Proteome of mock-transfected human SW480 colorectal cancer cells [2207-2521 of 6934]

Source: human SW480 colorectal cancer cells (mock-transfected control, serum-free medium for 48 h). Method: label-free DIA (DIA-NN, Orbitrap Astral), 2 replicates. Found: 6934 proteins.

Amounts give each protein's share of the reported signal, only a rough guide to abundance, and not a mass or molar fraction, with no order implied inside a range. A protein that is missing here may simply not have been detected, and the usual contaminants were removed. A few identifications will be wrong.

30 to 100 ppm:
gene	name
AACS	Acetoacetyl-CoA synthetase
ABCB7	Iron-sulfur clusters transporter ABCB7, mitochondrial
ABI1	Abl interactor 1
ABR	Active breakpoint cluster region-related protein
ACAD11	Acyl-CoA dehydrogenase family member 11
ACSL3	Fatty acid CoA ligase Acsl3
ADGRE5	Adhesion G protein-coupled receptor E5
AFAP1L2	Actin filament-associated protein 1-like 2
AIF1L	Allograft inflammatory factor 1-like
AIFM2	Ferroptosis suppressor protein 1
ALDH16A1	Aldehyde dehydrogenase family 16 member A1
ALDH4A1	Delta-1-pyrroline-5-carboxylate dehydrogenase, mitochondrial
ALG1	Chitobiosyldiphosphodolichol beta-mannosyltransferase
ANAPC7	Anaphase-promoting complex subunit 7
AP3B1	AP-3 complex subunit beta-1
AP3M1	AP-3 complex subunit mu-1
APOBEC3B	DNA dC->dU-editing enzyme APOBEC-3B
APOBEC3C	DNA dC->dU-editing enzyme APOBEC-3C
APP	Amyloid-beta precursor protein
ARAF	Serine/threonine-protein kinase A-Raf
ARFGAP1	ADP-ribosylation factor GTPase-activating protein 1
ARFIP2	Arfaptin-2
ARHGEF7	Rho guanine nucleotide exchange factor 7
ARL6IP4	ADP-ribosylation factor-like protein 6-interacting protein 4
ARL8A	ADP-ribosylation factor-like protein 8A
ARPC1A	Actin-related protein 2/3 complex subunit 1A
ASAH1	Acid ceramidase
ASAP2	Arf-GAP with SH3 domain, ANK repeat and PH domain-containing protein 2
ATL3	Atlastin-3
ATP6AP2	Renin receptor
ATXN10	Ataxin-10
AVL9	Late secretory pathway protein AVL9 homolog
BICD2	Protein bicaudal D homolog 2
CADM1	Cell adhesion molecule 1
CAPZA2	F-actin-capping protein subunit alpha-2
CARMIL1	F-actin-uncapping protein LRRC16A
CASP3	Caspase-3
CBR3	Carbonyl reductase [NADPH] 3
CCDC51	Mitochondrial potassium channel
CD2BP2	CD2 antigen cytoplasmic tail-binding protein 2
CD82	CD82 antigen
CDC23	Cell division cycle protein 23 homolog
CDCA8	Borealin
CENPF	Centromere protein F
CFAP298	Cilia- and flagella-associated protein 298
CHAMP1	Chromosome alignment-maintaining phosphoprotein 1
CHCHD6	MICOS complex subunit MIC25
CLP1	Polyribonucleotide 5'-hydroxyl-kinase Clp1
CLPX	ATP-dependent clpX-like chaperone, mitochondrial
CLU	Clusterin
CNOT9	CCR4-NOT transcription complex subunit 9
COG4	Conserved oligomeric Golgi complex subunit 4
CORO1A	Coronin-1A
CPLX2	Complexin-2
CPT2	Carnitine O-palmitoyltransferase 2, mitochondrial
CRNKL1	Crooked neck-like protein 1
CSK	Tyrosine-protein kinase CSK
CUL2	Cullin-2
CUL4A	Cullin-4A
CUX1	Homeobox protein cut-like 1
CWF19L1	CWF19-like protein 1
DCAF1	DDB1- and CUL4-associated factor 1
DCK	Deoxycytidine kinase
DDX41	Probable ATP-dependent RNA helicase DDX41
DERL1	Derlin-1
DHPS	Deoxyhypusine synthase
DHX16	Pre-mRNA-splicing factor ATP-dependent RNA helicase DHX16
DHX37	Probable ATP-dependent RNA helicase DHX37
DIMT1	Dimethyladenosine transferase
DNAAF10	Dynein axonemal assembly factor 10
DNAJC11	DnaJ homolog subfamily C member 11
DNASE2	Deoxyribonuclease-2-alpha
DPF2	Zinc finger protein ubi-d4
DUSP12	Dual specificity protein phosphatase 12
ECD	Protein ecdysoneless homolog
ECI2	Enoyl-CoA delta isomerase 2
EED	Polycomb protein EED
EGLN1	Egl nine homolog 1
EHHADH	Peroxisomal bifunctional enzyme
EIF1AD	Probable RNA-binding protein EIF1AD
EIPR1	EARP and GARP complex-interacting protein 1
ELP3	Elongator complex protein 3
EMC2	ER membrane protein complex subunit 2
EMC7	Endoplasmic reticulum membrane protein complex subunit 7
ENDOG	Endonuclease G, mitochondrial
ENY2	Transcription and mRNA export factor ENY2
ERG28	Ergosterol biosynthetic protein 28 homolog
ERGIC1	Endoplasmic reticulum-Golgi intermediate compartment protein 1
ESF1	ESF1 homolog
ESRP1	Epithelial splicing regulatory protein 1
ESRP2	Epithelial splicing regulatory protein 2
ESYT2	Extended synaptotagmin-2
EVPL	Envoplakin
EXOC4	Exocyst complex component 4
FAF1	FAS-associated factor 1
FAH	Fumarylacetoacetase
FAIM	Fas apoptotic inhibitory molecule 1
FAR1	Fatty acyl-CoA reductase 1
FERMT1	Fermitin family homolog 1
FUCA1	Tissue alpha-L-fucosidase
FUNDC2	FUN14 domain-containing protein 2
FYCO1	FYVE and coiled-coil domain-containing protein 1
GAA	Lysosomal alpha-glucosidase
GALM	Galactose mutarotase
GCLC	Glutamate--cysteine ligase catalytic subunit
GET4	Golgi to ER traffic protein 4 homolog
GGA2	ADP-ribosylation factor-binding protein GGA2
GGPS1	Geranylgeranyl pyrophosphate synthase
GIPC1	PDZ domain-containing protein GIPC1
GIT1	ARF GTPase-activating protein GIT1
GLA	Alpha-galactosidase A
GLYR1	Cytokine-like nuclear factor N-PAC
GNS	N-acetylglucosamine-6-sulfatase
GOLGA1	Golgin subfamily A member 1
GOLGA4	Golgin subfamily A member 4
GPATCH4	G patch domain-containing protein 4
GSK3A	Glycogen synthase kinase-3 alpha
GTF2B	Transcription initiation factor IIB
HEATR1	HEAT repeat-containing protein 1
HIF1AN	Hypoxia-inducible factor 1-alpha inhibitor
HLCS	Biotin--protein ligase
HMGCL	Hydroxymethylglutaryl-CoA lyase, mitochondrial
HMGCS1	Hydroxymethylglutaryl-CoA synthase, cytoplasmic
HMMR	Hyaluronan mediated motility receptor
HRAS	GTPase HRas
HS1BP3	HCLS1-binding protein 3
HSD17B4	Peroxisomal multifunctional enzyme type 2
IKBIP	Inhibitor of nuclear factor kappa-B kinase-interacting protein
ILKAP	Integrin-linked kinase-associated serine/threonine phosphatase 2C
INTS13	Integrator complex subunit 13
JMJD6	Bifunctional arginine demethylase and lysyl-hydroxylase JMJD6
JUP	Junction plakoglobin
KDM1A	Lysine-specific histone demethylase 1A
KIF2A	Kinesin-like protein KIF2A
KIF4A	Chromosome-associated kinesin KIF4A
KIFBP	KIF-binding protein
KLC1	Kinesin light chain 1
KLC2	Kinesin light chain 2
LACTB2	Endoribonuclease LACTB2
LAMTOR4	Ragulator complex protein LAMTOR4
LGALS8	Galectin-8
LMAN2L	VIP36-like protein
LPP	Lipoma-preferred partner
LRBA	Lipopolysaccharide-responsive and beige-like anchor protein
LRRFIP1	Leucine-rich repeat flightless-interacting protein 1
LTV1	Protein LTV1 homolog
MAD1L1	Mitotic spindle assembly checkpoint protein MAD1
MAIP1	m-AAA protease-interacting protein 1, mitochondrial
MAX	Protein max
MCC	Colorectal mutant cancer protein
MCCC1	Methylcrotonoyl-CoA carboxylase subunit alpha, mitochondrial
ME2	NAD-dependent malic enzyme, mitochondrial
METTL1	tRNA (guanine-N(7)-)-methyltransferase
MFAP1	Microfibrillar-associated protein 1
MISP	Mitotic interactor and substrate of PLK1
MPRIP	Myosin phosphatase Rho-interacting protein
MPZL2	Myelin protein zero-like protein 2
MRPL10	Large ribosomal subunit protein uL10m
MRPL13	Large ribosomal subunit protein uL13m
MRPL21	Large ribosomal subunit protein bL21m
MRPL24	Large ribosomal subunit protein uL24m
MRPL41	Large ribosomal subunit protein mL41
MRPL47	Large ribosomal subunit protein uL29m
MRPL48	Large ribosomal subunit protein mL48
MRPS2	Small ribosomal subunit protein uS2m
MYCBP2	E3 ubiquitin-protein ligase MYCBP2
MYO18A	Unconventional myosin-XVIIIa
MYO1G	Unconventional myosin-Ig
NAB2	NGFI-A-binding protein 2
NACC1	Nucleus accumbens-associated protein 1
NARS2	Asparaginyl-tRNA synthetase
NCAPD3	Condensin-2 complex subunit D3
NCEH1	Neutral cholesterol ester hydrolase 1
NCK1	SH2/SH3 adapter protein NCK1
NDUFAF1	Complex I intermediate-associated protein 30, mitochondrial
NDUFAF7	Protein arginine methyltransferase NDUFAF7, mitochondrial
NELFCD	Negative elongation factor C/D
NEMP1	Nuclear envelope integral membrane protein 1
NLE1	Notchless protein homolog 1
NOL7	U3 small nucleolar RNA-associated protein NOL7
NOL9	Polynucleotide 5'-hydroxyl-kinase NOL9
NOPCHAP1	NOP protein chaperone 1
NPC1	NPC intracellular cholesterol transporter 1
NPEPL1	Probable aminopeptidase NPEPL1
NUDCD3	NudC domain-containing protein 3
NUMB	Protein numb homolog
NUMBL	Numb-like protein
OARD1	ADP-ribose glycohydrolase OARD1
OCIAD2	OCIA domain-containing protein 2
OGFOD1	Prolyl 3-hydroxylase OGFOD1
OGT	UDP-N-acetylglucosamine--peptide N-acetylglucosaminyltransferase 110 kDa subunit
ORC4	Origin recognition complex subunit 4
OSGEP	tRNA N6-adenosine threonylcarbamoyltransferase
P4HA1	Prolyl 4-hydroxylase subunit alpha-1
P4HA2	Prolyl 4-hydroxylase subunit alpha-2
PAAF1	Proteasomal ATPase-associated factor 1
PAPOLA	Poly(A) polymerase alpha
PARVB	Beta-parvin
PATL1	Protein PAT1 homolog 1
PAWR	PRKC apoptosis WT1 regulator protein
PC	Pyruvate carboxylase, mitochondrial
PCCA	Propionyl-CoA carboxylase alpha chain, mitochondrial
PEA15	Astrocytic phosphoprotein PEA-15
PELO	Protein pelota homolog
PICALM	Phosphatidylinositol-binding clathrin assembly protein
PIN1	Peptidyl-prolyl cis-trans isomerase NIMA-interacting 1
PKP2	Plakophilin-2
PNKP	Bifunctional polynucleotide phosphatase/kinase
POLD2	DNA polymerase delta subunit 2
POLR2A	DNA-directed RNA polymerase II subunit RPB1
POLR2G	DNA-directed RNA polymerase II subunit RPB7
PPIG	Peptidyl-prolyl cis-trans isomerase G
PPIL1	Peptidyl-prolyl cis-trans isomerase-like 1
PPL	Periplakin
PPP1R10	Serine/threonine-protein phosphatase 1 regulatory subunit 10
PPP1R8	Nuclear inhibitor of protein phosphatase 1
PPP2R1B	Serine/threonine-protein phosphatase 2A 65 kDa regulatory subunit A beta isoform
PPWD1	Peptidylprolyl isomerase domain and WD repeat-containing protein 1
PRAF2	PRA1 family protein 2
PRKAG1	5'-AMP-activated protein kinase subunit gamma-1
PRP4K	Serine/threonine-protein kinase PRP4 homolog
PRRC2A	Protein PRRC2A
PRTFDC1	Phosphoribosyltransferase domain-containing protein 1
PSMB1	Proteasome subunit beta type-1
PSMD10	26S proteasome non-ATPase regulatory subunit 10
PTMA	Prothymosin alpha
PTPN12	Tyrosine-protein phosphatase non-receptor type 12
PTPN23	Tyrosine-protein phosphatase non-receptor type 23
RAB9A	Ras-related protein Rab-9A
RABL6	Rab-like protein 6
RACGAP1	Rac GTPase-activating protein 1
RBP7	Retinoid-binding protein 7
RER1	Protein RER1
RHOT2	Mitochondrial Rho GTPase 2
RIF1	Telomere-associated protein RIF1
RNASEH2B	Ribonuclease H2 subunit B
RNF113A	E3 ubiquitin-protein ligase RNF113A
RNF114	E3 ubiquitin-protein ligase RNF114
ROCK1	Rho-associated protein kinase 1
RPF2	Ribosome production factor 2 homolog
RPP38	Ribonuclease P protein subunit p38
RRP15	RRP15-like protein
RTF1	RNA polymerase-associated protein RTF1 homolog
RTF2	Replication termination factor 2
RTKN	Rhotekin
RUNX2	Runt-related transcription factor 2
SAR1B	Small COPII coat GTPase SAR1B
SARG	Specifically androgen-regulated gene protein
SCAF11	Protein SCAF11
SCFD1	Sec1 family domain-containing protein 1
SCN5A	Sodium channel protein type 5 subunit alpha
SCO2	Protein SCO2 homolog, mitochondrial
SCRN2	Secernin-2
SEC63	Translocation protein SEC63 homolog
SEMA4C	Semaphorin-4C
SH3GLB1	Endophilin-B1
SHPK	Sedoheptulokinase
SIN3A	Paired amphipathic helix protein Sin3a
SKIC3	Superkiller complex protein 3
SKP1	S-phase kinase-associated protein 1
SLC27A4	Long-chain fatty acid transport protein 4
SLC38A1	Sodium-coupled neutral amino acid symporter 1
SLC38A2	Sodium-coupled neutral amino acid symporter 2
SLCO4A1	Solute carrier organic anion transporter family member 4A1
SMARCB1	SWI/SNF-related matrix-associated actin-dependent regulator of chromatin subfamily B member 1
SMARCC2	SWI/SNF complex subunit SMARCC2
SMARCE1	SWI/SNF-related matrix-associated actin-dependent regulator of chromatin subfamily E member 1
SMG6	Telomerase-binding protein EST1A
SNAP29	Synaptosomal-associated protein 29
SNTB1	Beta-1-syntrophin
SNX17	Sorting nexin-17
SNX27	Sorting nexin-27
SPRY4	Protein sprouty homolog 4
SPRYD4	SPRY domain-containing protein 4
SRGAP2	SLIT-ROBO Rho GTPase-activating protein 2
STK4	Serine/threonine-protein kinase 4
STX4	Syntaxin-4
STX5	Syntaxin-5
SYAP1	Synapse-associated protein 1
TATDN1	Deoxyribonuclease TATDN1
TBCC	Tubulin-specific chaperone C
TFB1M	Dimethyladenosine transferase 1, mitochondrial
TFB2M	Dimethyladenosine transferase 2, mitochondrial
THOC6	THO complex subunit 6
THOC7	THO complex subunit 7
TMEM245	Transmembrane protein 245
TMX2	Thioredoxin-related transmembrane protein 2
TNKS	Poly [ADP-ribose] polymerase tankyrase-1
TPD52	Tumor protein D52
TPMT	Thiopurine S-methyltransferase
TRAPPC2L	Trafficking protein particle complex subunit 2-like protein
TRAPPC4	Trafficking protein particle complex subunit 4
TRIM56	E3 ubiquitin-protein ligase TRIM56
TRIP10	Cdc42-interacting protein 4
TSSC4	U5 small nuclear ribonucleoprotein TSSC4
TTC4	Tetratricopeptide repeat protein 4
TTK	Dual specificity protein kinase TTK
TTN	Titin
TXNRD2	Thioredoxin reductase 2, mitochondrial
UBAC2	Ubiquitin-associated domain-containing protein 2
UBAP2L	Ubiquitin-associated protein 2-like
UBE2T	Ubiquitin-conjugating enzyme E2 T
UNC119B	Protein unc-119 homolog B
URB1	Nucleolar pre-ribosomal-associated protein 1
USP16	Ubiquitin carboxyl-terminal hydrolase 16
UTP25	U3 small nucleolar RNA-associated protein 25 homolog
VAC14	Protein VAC14 homolog
VTI1A	Vesicle transport through interaction with t-SNAREs homolog 1A
WASL	Actin nucleation-promoting factor WASL
WDR4	tRNA (guanine-N(7)-)-methyltransferase non-catalytic subunit WDR4
WDR55	WD repeat-containing protein 55
WIPI2	WD repeat domain phosphoinositide-interacting protein 2
YEATS4	YEATS domain-containing protein 4
ZNF112	Zinc finger protein 112
ZNF316	Zinc finger protein 316